**Pentadecylic acid**

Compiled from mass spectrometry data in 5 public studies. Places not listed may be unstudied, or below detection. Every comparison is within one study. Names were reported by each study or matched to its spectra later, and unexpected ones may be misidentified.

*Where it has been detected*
  basal ganglia (Mus musculus) | 2 studies
  cerebellum (Mus musculus) | 2 studies
  cerebral cortex (Mus musculus) | 2 studies
  hippocampus (Mus musculus) | 2 studies
  hypothalamus (Mus musculus) | 2 studies
  medulla (Mus musculus) | 2 studies
  midbrain (Mus musculus) | 2 studies
  olfactory bulb (Mus musculus) | 2 studies
  pons (Mus musculus) | 2 studies
  thalamus (Mus musculus) | 2 studies
  jejunum lumen (Homo sapiens) | 1 study
  intestinal lumen (Homo sapiens) | 1 study
  stool (Homo sapiens) | 1 study
  blood serum (Homo sapiens) | 1 study

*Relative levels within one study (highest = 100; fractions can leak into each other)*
  Mus musculus: hippocampus 100, olfactory bulb 85, cerebral cortex 71, basal ganglia 69, down to midbrain 26